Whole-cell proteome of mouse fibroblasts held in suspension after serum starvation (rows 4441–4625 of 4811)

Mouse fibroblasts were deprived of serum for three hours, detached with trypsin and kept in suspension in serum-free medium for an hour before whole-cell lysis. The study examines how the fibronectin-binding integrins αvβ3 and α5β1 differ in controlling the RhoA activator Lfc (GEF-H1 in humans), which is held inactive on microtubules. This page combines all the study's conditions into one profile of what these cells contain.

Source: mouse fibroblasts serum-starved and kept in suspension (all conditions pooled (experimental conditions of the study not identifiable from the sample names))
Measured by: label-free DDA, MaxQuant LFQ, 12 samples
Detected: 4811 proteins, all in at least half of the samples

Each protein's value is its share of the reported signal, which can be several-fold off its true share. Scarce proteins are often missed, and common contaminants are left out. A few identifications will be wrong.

| symbol | accession | protein name | abundance (ppm) |
| --- | --- | --- | --- |
| Gnpda1 | O88958 | Glucosamine-6-phosphate deaminase 1 | 3 |
| Sipa1l3 | G3X9J0 | Signal-induced proliferation-associated 1-like protein 3 | 3 |
| Slc12a9 | Q99MR3 | Solute carrier family 12 member 9 | 3 |
| Nsmce2 | Q91VT1 | E3 SUMO-protein ligase NSE2 | 3 |
| Phf21a | Q6ZPK0 | PHD finger protein 21A | 3 |
| Mical2 | Q8BML1 | [F-actin]-monooxygenase MICAL2 | 3 |
| Exoc6b | A6H5Z3 | Exocyst complex component 6B | 3 |
| Uqcc4 | Q6RUT7 | Ubiquinol-cytochrome c reductase complex assembly factor 4 | 3 |
| Marchf5 | Q3KNM2 | E3 ubiquitin-protein ligase MARCHF5 | 3 |
| Smg8 | Q8VE18 | Nonsense-mediated mRNA decay factor SMG8 | 3 |
| Mlf2 | Q99KX1 | Myeloid leukemia factor 2 | 3 |
| Chka | O54804 | Choline kinase alpha | 3 |
| Sqle | P52019 | Squalene monooxygenase | 3 |
| Tmem59 | Q9QY73 | Transmembrane protein 59 | 3 |
| Phaf1 | Q922R1 | Phagosome assembly factor 1 | 3 |
| Erbb2 | P70424 | Receptor tyrosine-protein kinase erbB-2 | 3 |
| Isoc1 | Q91V64 | Isochorismatase domain-containing protein 1 | 2.9 |
| Arid1b | E9Q4N7 | AT-rich interactive domain-containing protein 1B | 2.9 |
| Adam15 | O88839 | Disintegrin and metalloproteinase domain-containing protein 15 | 2.9 |
| Fhl2 | O70433 | Four and a half LIM domains protein 2 | 2.9 |
| Parl | Q5XJY4 | Presenilin-associated rhomboid-like protein, mitochondrial | 2.9 |
| Plgrkt | Q9D3P8 | Plasminogen receptor (KT) | 2.9 |
| Abcc5 | Q9R1X5 | ATP-binding cassette sub-family C member 5 | 2.9 |
| Clip2 | Q9Z0H8 | CAP-Gly domain-containing linker protein 2 | 2.9 |
| Rxra | P28700 | Retinoic acid receptor RXR-alpha | 2.9 |
| Agap1 | Q8BXK8 | Arf-GAP with GTPase, ANK repeat and PH domain-containing protein 1 | 2.9 |
| Pdxp | P60487 | Chronophin | 2.9 |
| Impact | O55091 | Protein IMPACT | 2.9 |
| Scrn1 | Q9CZC8 | Secernin-1 | 2.9 |
| Dip2a | Q8BWT5 | Disco-interacting protein 2 homolog A | 2.9 |
| Mical1 | Q8VDP3 | [F-actin]-monooxygenase MICAL1 | 2.9 |
| Mcts2 | Q9CQ21 | Malignant T-cell-amplified sequence 2 | 2.9 |
| Lias | Q99M04 | Lipoyl synthase, mitochondrial | 2.9 |
| Zbtb2 | Q3V3W4 | Zinc finger and BTB domain containing 2 | 2.9 |
| Arl6ip4 | Q9JM93 | ADP-ribosylation factor-like protein 6-interacting protein 4 | 2.9 |
| Atf6 | F6VAN0 | Cyclic AMP-dependent transcription factor ATF-6 alpha | 2.9 |
| Prkdc | P97313 | DNA-dependent protein kinase catalytic subunit | 2.9 |
| A430005L14Rik | Q80WR5 | UPF0688 protein C1orf174 homolog | 2.9 |
| Alg1 | Q921Q3 | Chitobiosyldiphosphodolichol beta-mannosyltransferase | 2.9 |
| Gtf2h2 | Q9JIB4 | General transcription factor IIH subunit 2 | 2.8 |
| Rarg | P18911 | Retinoic acid receptor gamma | 2.8 |
| Cwc25 | Q9DBF7 | Pre-mRNA-splicing factor CWC25 homolog | 2.8 |
| Hemk2 | Q6SKR2 | Methyltransferase HEMK2 | 2.8 |
| Cdh3 | P10287 | Cadherin-3 | 2.8 |
| Znf609 | Q8BZ47 | Zinc finger protein 609 | 2.8 |
| Eml1 | Q05BC3 | Echinoderm microtubule-associated protein-like 1 | 2.8 |
| Fbxo6 | Q9QZN4 | F-box only protein 6 | 2.8 |
| Dhrs3 | O88876 | Short-chain dehydrogenase/reductase 3 | 2.8 |
| Myd88 | P22366 | Myeloid differentiation primary response protein MyD88 | 2.8 |
| Uevld | Q3U1V6 | Ubiquitin-conjugating enzyme E2 variant 3 | 2.8 |
| Ccdc25 | Q78PG9 | Coiled-coil domain-containing protein 25 | 2.8 |
| Ptar1 | E9QAB6 | Protein prenyltransferase alpha subunit repeat containing 1 | 2.8 |
| Mical3 | Q8CJ19 | [F-actin]-monooxygenase MICAL3 | 2.8 |
| Dhcr24 | Q8VCH6 | Delta(24)-sterol reductase | 2.8 |
| Supt7l | Q9CZV5 | STAGA complex 65 subunit gamma | 2.8 |
| Fn3krp | Q8K274 | Ketosamine-3-kinase | 2.8 |
| Dnajb12 | Q9QYI4 | DnaJ homolog subfamily B member 12 | 2.8 |
| Evi5l | H3BJ67 | Ecotropic viral integration site 5 like | 2.8 |
| Rpusd3 | Q14AI6 | Mitochondrial mRNA pseudouridine synthase Rpusd3 | 2.8 |
| Tbc1d22a | Q8R5A6 | TBC1 domain family member 22A | 2.8 |
| Vav2 | Q60992 | Guanine nucleotide exchange factor VAV2 | 2.8 |
| Cwf19l2 | Q8BG79 | CWF19-like protein 2 | 2.7 |
| Slc7a6os | Q7TPE5 | Probable RNA polymerase II nuclear localization protein SLC7A6OS | 2.7 |
| Lrrc57 | Q9D1G5 | Leucine-rich repeat-containing protein 57 | 2.7 |
| Ank3 | G5E8K5 | Ankyrin-3 | 2.7 |
| Max | P28574 | Protein max | 2.7 |
| Coro2b | Q8BH44 | Coronin-2B | 2.7 |
| Noct | O35710 | Nocturnin | 2.7 |
| Pnpla6 | Q3TRM4 | Patatin-like phospholipase domain-containing protein 6 | 2.7 |
| Bcar1 | Q61140 | Breast cancer anti-estrogen resistance protein 1 | 2.7 |
| Fblim1 | Q71FD7 | Filamin-binding LIM protein 1 | 2.7 |
| Dcxr | Q91X52 | L-xylulose reductase | 2.7 |
| Spice1 | Q8C804 | Spindle and centriole-associated protein 1 | 2.7 |
| Pou2f1 | P25425 | POU domain, class 2, transcription factor 1 | 2.7 |
| Lyplal1 | Q3UFF7 | Lysophospholipase-like protein 1 | 2.7 |
| Fut11 | Q8BHC9 | GDP-fucose protein O-fucosyltransferase 4 | 2.7 |
| Fuom | Q8R2K1 | Fucose mutarotase | 2.6 |
| Emsy | Q8BMB0 | BRCA2-interacting transcriptional repressor EMSY | 2.6 |
| Dock6 | Q8VDR9 | Dedicator of cytokinesis protein 6 | 2.6 |
| Cep55 | Q8BT07 | Centrosomal protein of 55 kDa | 2.6 |
| Fpgs | P48760 | Folylpolyglutamate synthase, mitochondrial | 2.6 |
| Thap11 | Q9JJD0 | THAP domain-containing protein 11 | 2.6 |
| Limd1 | Q9QXD8 | LIM domain-containing protein 1 | 2.6 |
| Cst3 | P21460 | Cystatin-C | 2.6 |
| Rbmx2 | Q8R0F5 | RNA-binding motif protein, X-linked 2 | 2.6 |
| Gtse1 | Q8R080 | G2 and S phase-expressed protein 1 | 2.6 |
| Alpl | P09242 | Alkaline phosphatase, tissue-nonspecific isozyme | 2.6 |
| Col5a1 | O88207 | Collagen alpha-1(V) chain | 2.6 |
| Ctnnbip1 | Q9JJN6 | Beta-catenin-interacting protein 1 | 2.6 |
| Dhx57 | Q6P5D3 | Putative ATP-dependent RNA helicase DHX57 | 2.6 |
| Cenpc | P49452 | Centromere protein C | 2.6 |
| Tmem120a | Q8C1E7 | Transmembrane protein 120A | 2.6 |
| Mydgf | Q9CPT4 | Myeloid-derived growth factor | 2.6 |
| Txndc15 | Q6P6J9 | Thioredoxin domain-containing protein 15 | 2.6 |
| Tfe3 | Q64092 | Transcription factor E3 | 2.6 |
| Hoxa10 | P31310 | Homeobox protein Hox-A10 | 2.6 |
| Man2c1 | Q91W89 | Alpha-mannosidase 2C1 | 2.5 |
| Chm | Q9QXG2 | Rab proteins geranylgeranyltransferase component A 1 | 2.5 |
| Ergic3 | Q9CQE7 | Endoplasmic reticulum-Golgi intermediate compartment protein 3 | 2.5 |
| Fcho2 | Q3UQN2 | F-BAR domain only protein 2 | 2.5 |
| Tor1a | Q9ER39 | Torsin-1A | 2.5 |
| Arhgap28 | Q8BN58 | Rho GTPase-activating protein 28 | 2.5 |
| Tprn | A2AI08 | Taperin | 2.5 |
| Crtc2 | Q3U182 | CREB-regulated transcription coactivator 2 | 2.5 |
| Ivns1abp | Q920Q8 | Influenza virus NS1A-binding protein homolog | 2.5 |
| Sec14l1 | A8Y5H7 | SEC14-like protein 1 | 2.5 |
| Coa6 | Q8BGD8 | Cytochrome c oxidase assembly factor 6 homolog | 2.5 |
| Aida | Q8C4Q6 | Axin interactor, dorsalization-associated protein | 2.5 |
| Gstz1 | Q9WVL0 | Maleylacetoacetate isomerase | 2.5 |
| Ccdc127 | Q3TC33 | Coiled-coil domain-containing protein 127 | 2.5 |
| Lrrc1 | Q80VQ1 | Leucine-rich repeat-containing protein 1 | 2.5 |
| Kif3b | Q61771 | Kinesin-like protein KIF3B | 2.5 |
| Rufy1 | Q8BIJ7 | RUN and FYVE domain-containing protein 1 | 2.5 |
| Ankrd52 | Q8BTI7 | Serine/threonine-protein phosphatase 6 regulatory ankyrin repeat subunit C | 2.5 |
| Ifi47 | Q61635 | GTP-binding protein | 2.5 |
| Chmp3 | Q9CQ10 | Charged multivesicular body protein 3 | 2.5 |
| Rsbn1 | Q80T69 | Lysine-specific demethylase 9 | 2.5 |
| Npc1 | O35604 | NPC intracellular cholesterol transporter 1 | 2.5 |
| Spc24 | Q9D083 | Kinetochore protein Spc24 | 2.4 |
| Dnaaf10 | Q8BGF3 | Dynein axonemal assembly factor 10 | 2.4 |
| Ccny | Q8BGU5 | Cyclin-Y | 2.4 |
| Mospd2 | Q9CWP6 | Motile sperm domain-containing protein 2 | 2.4 |
| Czib | Q8BHG2 | CXXC motif containing zinc binding protein | 2.4 |
| Pik3r2 | O08908 | Phosphatidylinositol 3-kinase regulatory subunit beta | 2.4 |
| Wwp2 | Q9DBH0 | NEDD4-like E3 ubiquitin-protein ligase WWP2 | 2.4 |
| Rnpc3 | Q3UZ01 | RNA-binding region-containing protein 3 | 2.4 |
| Ndufaf4 | Q9D1H6 | NADH dehydrogenase [ubiquinone] 1 alpha subcomplex assembly factor 4 | 2.4 |
| Dok1 | P97465 | Docking protein 1 | 2.3 |
| Hps5 | P59438 | BLOC-2 complex member HPS5 | 2.3 |
| Nr2f2 | P43135 | COUP transcription factor 2 | 2.3 |
| Zfx | P17012 | Zinc finger X-chromosomal protein | 2.3 |
| Lrch1 | P62046 | Leucine-rich repeat and calponin homology domain-containing protein 1 | 2.3 |
| Axl | Q00993 | Tyrosine-protein kinase receptor UFO | 2.3 |
| Mier1 | Q5UAK0 | Mesoderm induction early response protein 1 | 2.3 |
| Ubp1 | Q811S7 | Upstream-binding protein 1 | 2.3 |
| Setd6 | Q9CWY3 | N-lysine methyltransferase SETD6 | 2.3 |
| Antkmt | Q501J2 | Adenine nucleotide translocase lysine N-methyltransferase | 2.3 |
| Ralgapb | Q8BQZ4 | Ral GTPase-activating protein subunit beta | 2.3 |
| Inpp5b | Q8K337 | Type II inositol 1,4,5-trisphosphate 5-phosphatase | 2.3 |
| Ift80 | Q8K057 | Intraflagellar transport protein 80 homolog | 2.3 |
| Usp25 | P57080 | Ubiquitin carboxyl-terminal hydrolase 25 | 2.3 |
| Ephb3 | P54754 | Ephrin type-B receptor 3 | 2.3 |
| Igsf8 | Q8R366 | Immunoglobulin superfamily member 8 | 2.3 |
| Stat6 | P52633 | Signal transducer and transcription activator 6 | 2.3 |
| Sgf29 | Q9DA08 | SAGA-associated factor 29 | 2.3 |
| Katna1 | Q9WV86 | Katanin p60 ATPase-containing subunit A1 | 2.3 |
| Tbc1d9b | Q5SVR0 | TBC1 domain family member 9B | 2.2 |
| Zbtb20 | Q8K0L9 | Zinc finger and BTB domain-containing protein 20 | 2.2 |
| Rsbn1l | A0A0G2JEI9 | Round spermatid basic protein 1-like | 2.2 |
| Atp6v0a2 | P15920 | V-type proton ATPase 116 kDa subunit a 2 | 2.2 |
| Irgq | Q8VIM9 | Immunity-related GTPase family Q protein | 2.2 |
| Dnase2 | P56542 | Deoxyribonuclease-2-alpha | 2.2 |
| Eef1akmt4/Eef1akmt4-Ece2 | P0DPE0 | EEF1A lysine methyltransferase 4 | 2.2 |
| Dhtkd1 | A2ATU0 | 2-oxoadipate dehydrogenase complex component E1 | 2.2 |
| Brd9 | Q3UQU0 | Bromodomain-containing protein 9 | 2.2 |
| Arsa | P50428 | Arylsulfatase A | 2.2 |
| Etnk1 | Q9D4V0 | Ethanolamine kinase 1 | 2.2 |
| Gmeb2 | P58929 | Glucocorticoid modulatory element-binding protein 2 | 2.2 |
| Ptpmt1 | Q66GT5 | Phosphatidylglycerophosphatase and protein-tyrosine phosphatase 1 | 2.2 |
| Anapc13 | Q8R034 | Anaphase-promoting complex subunit 13 | 2.2 |
| Desi1 | Q9CQT7 | Desumoylating isopeptidase 1 | 2.2 |
| Tut4 | B2RX14 | Terminal uridylyltransferase 4 | 2.2 |
| Coq8b | Q566J8 | Atypical kinase COQ8B, mitochondrial | 2.2 |
| Mtif2 | Q91YJ5 | Translation initiation factor IF-2, mitochondrial | 2.2 |
| Ska3 | Q8C263 | SKA complex subunit 3 | 2.1 |
| Csf1 | P07141 | Macrophage colony-stimulating factor 1 | 2.1 |
| Ppp1r13l | Q5I1X5 | RelA-associated inhibitor | 2.1 |
| Fmnl2 | A2APV2 | Formin-like protein 2 | 2.1 |
| Mroh1 | E0CZ22 | Maestro heat-like repeat-containing protein family member 1 | 2.1 |
| Ift25 | Q9D6H2 | Intraflagellar transport protein 25 homolog | 2.1 |
| R3hdm4 | Q4VBF2 | R3H domain-containing protein 4 | 2.1 |
| Wrap53 | Q8VC51 | Telomerase Cajal body protein 1 | 2.1 |
| Tprg1l | Q9DBS2 | Tumor protein p63-regulated gene 1-like protein | 2.1 |
| Mocs1 | Q5RKZ7 | Molybdenum cofactor biosynthesis protein 1 | 2.1 |
| Ubr3 | Q5U430 | E3 ubiquitin-protein ligase UBR3 | 2.1 |
| Ercc3 | P49135 | General transcription and DNA repair factor IIH helicase/translocase subunit XPB | 2.1 |
| Nsmce4a | G3XA30 | Non-structural maintenance of chromosomes element 4 | 2.1 |
| Rbm12b2/Rbm12b1 | Q66JV4 | RNA-binding protein 12B-B | 2.1 |
| Plekhg5 | Q66T02 | Pleckstrin homology domain-containing family G member 5 | 2.1 |
| Prpf18 | Q8BM39 | Pre-mRNA-splicing factor 18 | 2.1 |
| Sh3bp4 | Q921I6 | SH3 domain-binding protein 4 | 2.1 |
| Slc12a6 | Q924N4 | Solute carrier family 12 member 6 | 2.1 |
| Galns | Q571E4 | N-acetylgalactosamine-6-sulfatase | 2.1 |
| Nuf2 | Q99P69 | Kinetochore protein Nuf2 | 2.1 |
| Agpat2 | Q8K3K7 | 1-acyl-sn-glycerol-3-phosphate acyltransferase beta | 2.1 |